== GOLPH3, Golgi phosphoprotein 3 in Sus scrofa ==

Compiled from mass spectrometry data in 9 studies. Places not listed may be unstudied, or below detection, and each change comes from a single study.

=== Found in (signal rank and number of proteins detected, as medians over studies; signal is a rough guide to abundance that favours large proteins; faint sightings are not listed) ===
cecum; #1000 of 3500 (1 study)
endometrium; #1300 of 5100 (1 study)
proximal colon; #1100 of 3500 (1 study)
distal colon; #1300 of 3200 (1 study)
jejunum; #880 of 1300 (1 study)
pancreas; #1900 of 6000 (1 study)
vocal fold; #1000 of 1600 (1 study)
jejunum; #1800 of 3500 (1 study)
skeletal muscle; #2000 of 3000 (1 study)
anterior pituitary cells; #3100 of 6400 (1 study)
lung; #3400 of 6100 (1 study)
liver; #3800 of 5600 (1 study)